TDP2 (Tyrosyl-DNA phosphodiesterase 2), Sus scrofa

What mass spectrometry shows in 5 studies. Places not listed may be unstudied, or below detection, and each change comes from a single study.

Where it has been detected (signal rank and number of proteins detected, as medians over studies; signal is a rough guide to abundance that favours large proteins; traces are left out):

jejunum; #1600 of 3500 (1 study)
ileum; #2000 of 3300 (1 study)
pituitary gland; #3400 of 6400 (1 study)
left atrium; #3100 of 5200 (1 study)
right atrium; #3400 of 5200 (1 study)
pancreas; #4100 of 6000 (1 study)
pancreatic ductal organoids; #5600 of 8300 (1 study)

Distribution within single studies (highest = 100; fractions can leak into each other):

jejunum 100, proximal colon 59, distal colon 57

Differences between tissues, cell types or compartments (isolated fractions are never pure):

jejunum vs proximal colon [gastrointestinal mucus of adult pig]: 1.7-fold higher (n=3)